## Ankyrin repeat domain-containing protein 9 (Ankrd9), Mus musculus

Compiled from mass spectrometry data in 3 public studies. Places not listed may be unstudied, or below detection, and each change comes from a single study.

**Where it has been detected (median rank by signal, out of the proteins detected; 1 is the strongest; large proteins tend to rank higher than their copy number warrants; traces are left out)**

- brown adipose tissue  no. 4100 of 7900 (1 study)

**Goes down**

- Myc knockout vs control — splenic follicular B cells from mice, sorted and activated in culture with anti-IgM and IL-4 for 24 h — quantified only in Control (n=3)
- Emc3 knockout vs floxed control — brown adipose tissue of mice — 3.4-fold (n=3)